Title: LRRC15, Leucine rich repeat containing 15, Chlorocebus sabaeus

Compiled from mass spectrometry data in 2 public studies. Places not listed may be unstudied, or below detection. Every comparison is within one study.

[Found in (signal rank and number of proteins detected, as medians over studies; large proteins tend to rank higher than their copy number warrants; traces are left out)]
  COS-7 cells — #2600 of 7900 (1 study)
  Vero E6 cells (Chlorocebus sabaeus with Severe acute respiratory syndrome coronavirus 2) — #3300 of 6100 (1 study)
  Vero E6 cells — #3400 of 6100 (1 study)